== sult2st1 (Sulfotransferase) in Danio rerio ==

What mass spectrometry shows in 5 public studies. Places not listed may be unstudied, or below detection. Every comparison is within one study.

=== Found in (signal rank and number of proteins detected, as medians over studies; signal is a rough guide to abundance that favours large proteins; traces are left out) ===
- ventricle  #560 of 5000 (1 study)
- PAC2 cells  #910 of 6400 (1 study)
- larval trunk  #1100 of 5700 (1 study)
- atrium  #1300 of 5300 (1 study)
- endothelial cells  #850 of 2000 (1 study)
- larva  #1600 of 6000 (1 study)

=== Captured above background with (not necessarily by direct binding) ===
- BONCAT (DBCO-agarose click) pull-downs from whole zebrafish larvae; AHA-labeled (4 mM, 48 h) vs unlabeled control: 4× (n=3)